**Rasa2, Ras GTPase-activating protein 2 in Mus musculus**

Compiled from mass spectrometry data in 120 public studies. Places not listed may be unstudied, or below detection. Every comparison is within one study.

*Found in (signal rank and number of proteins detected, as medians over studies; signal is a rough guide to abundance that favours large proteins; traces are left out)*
• cortical GFP-negative cells  no. 400 of 4700 (1 study)
• ML-1 cells  no. 950 of 7000 (1 study)
• lymph node T cells  no. 1500 of 7000 (1 study)
• late 2-cell embryo  no. 1600 of 5200 (2 studies, 1500 to 1700)
• primary neurons  no. 2300 of 9200 (1 study)
• blood myeloid cells  no. 2000 of 6000 (1 study)
• spermatocytes  no. 2300 of 7000 (1 study)
• late 1-cell embryo  no. 2000 of 5200 (2 studies, 1700 to 2300)
• T-cell blasts  no. 1800 of 4100 (1 study)
• bone marrow neutrophils  no. 1800 of 3800 (2 studies, 1700 to 2000)
• MII oocytes  no. 2200 of 5200 (2 studies, 1900 to 2600)
• B cells  no. 2600 of 6800 (2 studies, 1600 to 3600)
• 1-cell embryo  no. 1700 of 2500 (1 study)
• lung neutrophils  no. 2200 of 4200 (1 study)
• colon  no. 3300 of 9400 (2 studies, 1300 to 5400)
• glomeruli  no. 3400 of 9700 (1 study)
• natural killer cells  no. 2400 of 4600 (2 studies, 1800 to 2900)
• activated B cells  no. 3100 of 7800 (2 studies, 3000 to 3300)
• Th17 cells  no. 2800 of 6000 (1 study)
• colon epithelial cells  no. 3000 of 7300 (2 studies, 2200 to 3900)
• kidney tubules  no. 2900 of 6600 (1 study)
• Th2 cells  no. 3200 of 7200 (2 studies, 2500 to 4000)
• bone marrow-derived macrophages  no. 3500 of 7800 (3 studies, 3300 to 3500)
• activated splenocytes  no. 2900 of 5000 (1 study)
• retina  no. 3400 of 7300 (1 study)
• LLC cells  no. 3000 of 5500 (1 study)
• cortical neurons  no. 3800 of 8600 (1 study)
• cortical astrocytes  no. 3300 of 6500 (1 study)
• spleen  no. 3500 of 7600 (2 studies, 2900 to 4200)
• pancreatic cancer cells  no. 3500 of 7100 (1 study)
• cytotoxic T cells  no. 3300 of 6600 (5 studies, 2700 to 4000)
• CD8+ T cells  no. 3400 of 6900 (9 studies, middle half 2900 to 3900)
• tenocytes  no. 3300 of 6200 (1 study)
• thalamus  no. 3900 of 8800 (1 study)
• subcutaneous adipose tissue  no. 3900 of 8700 (1 study)
• N9 microglia  no. 3400 of 6300 (1 study)
• spermatogonia  no. 3400 of 5900 (2 studies, 3100 to 3600)
• MH22a cells  no. 3500 of 6300 (1 study)
• visceral adipose tissue  no. 4100 of 8700 (1 study)
• striatum  no. 4000 of 7800 (3 studies, 3400 to 4300)
• prefrontal cortex  no. 3600 of 6300 (2 studies, 2900 to 4300)
• embryonic fibroblasts  no. 3900 of 7200 (6 studies, 1700 to 5300)
• T cells  no. 3800 of 6800 (2 studies, 3400 to 4300)
• thymus  no. 4200 of 8000 (1 study)
• kidney  no. 4300 of 8600 (2 studies, 3100 to 5600)
• testis  no. 4400 of 8900 (2 studies, 4000 to 4900)
• cerebral cortex  no. 4200 of 7600 (2 studies, 3800 to 4500)
• NSC-34 cells  no. 3800 of 6300 (1 study)
• astrocytes  no. 3800 of 6200 (1 study)
• cerebellum  no. 4000 of 6700 (2 studies, 3900 to 4100)
• lung  no. 4300 of 7700 (2 studies, 1900 to 6800)
• spinal cord macrophages  no. 4600 of 8400 (1 study)
• B16-F10 cells  no. 4300 of 7400 (1 study)
• kidney glomerulus  no. 4800 of 8800 (1 study)
• hippocampus  no. 4400 of 7500 (4 studies, 3700 to 4700)
• dorsal root ganglion  no. 4800 of 8800 (2 studies, 4400 to 5200)
• forebrain  no. 4500 of 7600 (1 study)
• brain  no. 4600 of 7500 (10 studies, middle half 3900 to 5000)
• CD4+ T cells  no. 4600 of 7200 (4 studies, 3500 to 5200)
• MIN6 cells  no. 5000 of 8300 (1 study)
• NIH-3T3 cells  no. 4500 of 6800 (2 studies, 4300 to 4700)
• pluripotent stem cells  no. 4600 of 7000 (1 study)
• posterior presomitic mesoderm  no. 4900 of 7800 (1 study)
• mast cells  no. 4500 of 6600 (1 study)
• podocytes  no. 4900 of 7400 (1 study)
• fibroblasts  no. 5200 of 7900 (1 study)
• hepatoma cells  no. 5500 of 8600 (1 study)
• gonadal white adipocytes  no. 5200 of 7600 (1 study)
• embryo head  no. 5100 of 7400 (1 study)
• blood progenitor cells  no. 5500 of 8300 (1 study)
• intestine  no. 5400 of 8000 (1 study)
• liver  no. 7100 of 11000 (1 study)

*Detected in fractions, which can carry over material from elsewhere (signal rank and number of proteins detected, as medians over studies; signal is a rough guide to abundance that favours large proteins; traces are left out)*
• T-cell blasts, T-cell immunological synaptosomes  no. 620 of 3300 (1 study)
• T-cell blasts, exosomes  no. 810 of 3100 (1 study)

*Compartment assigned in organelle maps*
• plasma membrane  E14TG2a cells

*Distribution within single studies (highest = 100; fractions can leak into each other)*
• late 2-cell embryo 100, 4-cell embryo 89, late 1-cell embryo 81, 8-cell embryo 81, down to blastocyst 40
• dorsal spinal cord 100, dorsal root ganglion 67, sciatic nerve 12
• olfactory bulb 100, hippocampus 76, septum 71, frontal cortex 71, down to tectum 49
• fractions of 4T1 cells: small extracellular vesicles 100, large extracellular vesicles 33, motile vesicles 31, blebbisomes 25, down to 2800 g pellet 15

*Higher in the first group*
• LPS + IL-4 stimulation vs naive [primary B cells from mouse lymph nodes, activated in culture]: 2.9x (n=3)
• LPS and IL-4 (24 h) vs naive [CD19+ B cells sorted from lymph nodes of adult C57BL/6 mice]: 1.5x (n=3)
• Kdm5b knockout pool vs wild type [immortalized adult-derived mouse microglial (IMG) cells]: 1.5x (n=3)
• IgE and IL-4 vs untreated [cultured primary mouse mast cells]: 1.9x (n=4)

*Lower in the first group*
• activated vs naive [primary B cells from mouse lymph nodes]: 1.6x (n=3)
• CRM12 C. rodentium-attached cells (6 dpi) vs uninfected [EpCAM+ colonic epithelial cells sorted from distal colon of C57BL/6 mice]: 1.4x (n=3)
• medium from Atg7 knockout adipocytes vs medium from wild type adipocytes, both on high-fat diet [medium conditioned for 24 h by gonadal white adipose tissue adipocytes from high-fat-diet-fed mice]: 3.6x (n=4)
• 6-AN/Cys@ZIF-8 (24 h) vs untreated [mouse Hepa1-6 hepatoma cells]: 1.8x (n=4)
• zygotene vs leptotene spermatocytes [sorted male germ cells from mouse testis]: 2.9x (n=3)
• early pachytene vs zygotene spermatocytes [sorted male germ cells from mouse testis]: 2.5x (n=3)
• early diplotene vs late pachytene spermatocytes [sorted male germ cells from mouse testis]: quantified only in Late pachytene (n=3)

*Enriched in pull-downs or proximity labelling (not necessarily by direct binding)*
• anti-Gαo immunoprecipitate (GTPγS-treated lysate) vs control IgG immunoprecipitate [immunoprecipitates from adult mouse brain lysates]: quantified only in Gαo GTPγS (n=3)

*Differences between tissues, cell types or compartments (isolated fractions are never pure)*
• MoVes vs small EVs [extracellular vesicles from mouse 4T1 breast cancer cells]: 2.8x lower (n=3)
• GFP-positive interneurons vs GFP-negative cells, both sham [Mus musculus]: 2.6x higher (n=6)
• liver vs brain [Mus musculus]: 2.2x lower (n=2)
• TIS vs parental cell lysate [Mus musculus T-cell blasts]: 8.8x higher (n=3)
• exosomes vs parental cell lysate [Mus musculus T-cell blasts]: 7.9x higher (n=3)
• TIS vs parental cell lysate [Mus musculus T-cell blasts]: 30x higher (n=3)
• exosomes vs parental cell lysate [Mus musculus T-cell blasts]: 3x higher (n=3)

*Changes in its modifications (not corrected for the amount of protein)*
• S233 phosphorylation (P58069): pilocarpine-induced status epilepticus vs mock treatment, both 4 h after, diazepam given to both [hippocampus of adult male C57BL/6N mice]: 1.7x higher (n=4)
• S233 phosphorylation (P58069): pilocarpine-induced status epilepticus vs mock treatment, both 24 h after, diazepam given to both [hippocampus of adult male C57BL/6N mice]: 3.1x higher (n=4)
• Y225 phosphotyrosine (P58069): Fgfr2 lacking exon 18 vs full-length Fgfr2 [mouse NMuMG mammary epithelial cells stably expressing the indicated construct]: 2.6x higher (n=3)
• Y52 phosphotyrosine (P58069): Fgfr2 lacking exon 18 vs full-length Fgfr2 [mouse NMuMG mammary epithelial cells stably expressing the indicated construct]: 2.8x higher (n=3)